Title: Proteins released by rat C6 glioma cells after 150 µM proprotein convertase inhibitor

Rat C6 glioma cells were starved overnight in low serum and then treated for 24 hours in serum-free medium with 150 µM of a peptidomimetic inhibitor of proprotein convertases or with DMSO alone. These furin-family proteases cut precursor proteins into active forms, and many of their substrates promote tumour progression. The proteins in the cleared medium were compared.

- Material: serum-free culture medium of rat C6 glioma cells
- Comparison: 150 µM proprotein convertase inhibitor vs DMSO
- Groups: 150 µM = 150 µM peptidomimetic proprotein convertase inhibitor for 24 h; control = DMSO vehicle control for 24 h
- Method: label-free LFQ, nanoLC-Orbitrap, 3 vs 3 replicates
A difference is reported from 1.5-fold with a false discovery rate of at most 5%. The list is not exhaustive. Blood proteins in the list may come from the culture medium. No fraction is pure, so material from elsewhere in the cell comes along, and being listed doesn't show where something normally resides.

Of 553 proteins compared, none was higher and 8 lower in “150 µM” than in “control”.

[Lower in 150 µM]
- Itm2b  13-fold, 2/2 agree
- H1-5  7.7-fold, 3/3 agree
- H1-4  7.6-fold, 3/3 agree
- Reln  6.5-fold, 3/3 agree
- Mrc2  4.4-fold, 3/3 agree
- Lgals3bp  3.4-fold, 3/3 agree
- Pcolce  2.8-fold, 3/3 agree
- Tcn2  2.7-fold, 3/3 agree

Integral membrane protein 2B, a furin substrate, falls most strongly, along with reelin, C-type mannose receptor 2 and galectin-3-binding protein. Linker histones H1.4 and H1.5 also drop, which more likely reflects fewer lysed cells than a change in secretion.